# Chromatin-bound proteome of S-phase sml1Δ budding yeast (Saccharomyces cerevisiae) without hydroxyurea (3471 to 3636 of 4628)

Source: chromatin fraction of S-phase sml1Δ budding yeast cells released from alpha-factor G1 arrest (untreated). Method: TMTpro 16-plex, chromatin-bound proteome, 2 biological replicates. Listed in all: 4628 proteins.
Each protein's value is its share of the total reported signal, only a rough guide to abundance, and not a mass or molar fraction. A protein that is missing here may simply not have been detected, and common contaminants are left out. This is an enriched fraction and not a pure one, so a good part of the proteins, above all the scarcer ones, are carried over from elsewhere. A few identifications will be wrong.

Gene,Amount (ppm),Annotated in
JJJ3,33,cytoplasm and nucleus
SUR2,33,endoplasmic reticulum
RAD17,33,nucleus
YOR289W,33,
AIM34,33,mitochondrion
RDL2,33,mitochondrion
MED2,33,nucleus
ATG23,33,cytoplasm and preautophagosomal structure membrane
HMI1,33,mitochondrion
ZRC1,33,vacuole
IME4,33,cytoplasm and nucleus
SNC2,33,endomembrane system
RCN2,33,cytoplasm
CDC8,33,
HIP1,33,membrane
ASI3,33,nucleus
CCC2,33,Golgi
REV7,33,mitochondrion
ALG8,33,endoplasmic reticulum
NYV1,33,vacuole
IRC19,32,
YCR043C,32,
PEP4,32,vacuole
VHC1,32,vacuole
KHA1,32,membrane
MNL2,32,endoplasmic reticulum
EUG1,32,endoplasmic reticulum
NMD4,32,cytoplasm
APT2,32,cytoplasm
BUD16,32,cytoplasm and nucleus
BAP3,32,membrane
ESBP6,32,endoplasmic reticulum
GTT2,32,
TRM7,32,cytoplasm
UGX2,32,
MSS2,32,mitochondrion
AI2,32,mitochondrion
DFG16,32,membrane
MED11,32,nucleus
YNR068C,32,
LAS17,32,
YCH1,32,cytoplasm and nucleus
ATG7,32,cytoplasm and preautophagosomal structure
YHR045W,32,membrane
RTS3,32,cytoplasm and nucleus
ERD2,32,endoplasmic reticulum
MED7,32,nucleus
NAS6,32,
GPM2,32,cytoplasm
UBC7,32,endoplasmic reticulum
UBC13,32,
YER158C,32,
RPL36A,32,cytoplasm
BST1,31,endoplasmic reticulum
PTI1,31,nucleus
ERG25,31,endoplasmic reticulum
SOL2,31,cytoplasm
ATG42,31,vacuole
LAM4,31,endoplasmic reticulum
YLR407W,31,cytoplasm and cell cortex
ALG9,31,endoplasmic reticulum
FIN1,31,nucleus and cytoplasm
ITR2,31,cell membrane
ARO9,31,cytoplasm
EMI1,31,
MTO1,31,mitochondrion
MSF1,31,mitochondrion
YMR209C,31,membrane
PRR1,31,cytoplasm
STN1,31,chromosome and telomere
RIM101,31,cytoplasm and nucleus
VBA1,31,vacuole
HOT13,31,mitochondrion
IDP3,31,
PBA1,31,cytoplasm
GND2,31,
SPC3,31,endoplasmic reticulum
ADI1,31,cytoplasm and nucleus
GWT1,31,endoplasmic reticulum
FUI1,30,membrane
ELF1,30,nucleus
DPB3,30,nucleus
SAD1,30,nucleus
ELO3,30,endoplasmic reticulum
CCZ1,30,endosome and multivesicular body membrane
CMC1,30,mitochondrion
LAA2,30,cytoplasmic vesicle and clathrin-coated vesicle
PEX25,30,peroxisome
RRD2,30,cytoplasm
BUD23,30,cytoplasm and nucleus
IMG1,30,mitochondrion
CKS1,30,
DAL7,30,peroxisome
PEX2,30,peroxisome
YHR131C,30,cytoplasm
BUD31,30,nucleus
SSU1,30,cell membrane
YKL063C,30,
SEC11,30,endoplasmic reticulum
SAM35,30,mitochondrion
DOG2,30,
NDD1,30,cytoplasm and nucleus
NIS1,30,bud neck and cytoplasm
KIN82,30,
PIC2,30,mitochondrion
YAP5,30,cytoplasm and nucleus
SAT4,30,
RPN14,30,cytoplasm and nucleus
SEC22,30,membrane and endoplasmic reticulum
CYT1,30,mitochondrion
SEC12,30,endoplasmic reticulum and Golgi
PML39,30,nucleus
HIT1,30,
MHT1,30,cytoplasm
VPS38,30,Golgi and endosome membrane
ADD37,30,cytoplasm
RPN4,30,nucleus
YAT1,30,mitochondrion
IRC4,30,cytoplasm and nucleus
FCY2,30,membrane
RDL1,30,mitochondrion
ALG1,29,endoplasmic reticulum
GRX3,29,
PLB1,29,cell membrane
UIP3,29,nucleus and cell membrane
DBR1,29,nucleus and cytoplasm
PCC1,29,nucleus and chromosome
YSC83,29,mitochondrion
SWE1,29,bud neck and nucleus
RIB2,29,cytoplasm
HMX1,29,endoplasmic reticulum
LAC1,29,endoplasmic reticulum
YLR326W,29,membrane
PTM1,29,Golgi and early endosome membrane
NBP35,29,cytoplasm and nucleus
AVT4,29,vacuole
BDS1,29,
FIP1,29,nucleus
YJL068C,29,cytoplasm
RAX2,29,cell membrane and bud neck
APC9,29,cytoplasm and nucleus
DAD3,29,nucleus and cytoplasm
SMI1,29,nucleus
DNL4,29,nucleus
PGD1,29,nucleus
CBS1,29,mitochondrion
YML108W,29,
NCE103,29,cytoplasm and nucleus
AFI1,29,cytoplasm and perinuclear region
YIL177C,29,
GYP8,29,
CLB5,29,
MSC2,29,endoplasmic reticulum and nucleus
YNL035C,29,
CYC3,28,mitochondrion
TRM13,28,cytoplasm and nucleus
FAR10,28,membrane
PER33,28,endoplasmic reticulum and nucleus
ATP20,28,mitochondrion
PAC1,28,cytoplasm and cytoskeleton
MIG1,28,nucleus
YBR137W,28,cytoplasm
ELO1,28,endoplasmic reticulum
RTR1,28,cytoplasm and nucleus
COX1,28,mitochondrion
YKL222C,28,nucleus